Title: glutathione S-transferase Mu 3-like (XP_017273366.1), Kryptolebias marmoratus

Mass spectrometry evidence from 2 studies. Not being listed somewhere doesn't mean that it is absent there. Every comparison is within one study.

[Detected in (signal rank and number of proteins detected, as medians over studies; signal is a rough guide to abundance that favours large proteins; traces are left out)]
  brain: #180 of 810 (1 study)
  gonad: #190 of 370 (1 study)
  forebrain: #640 of 1200 (1 study)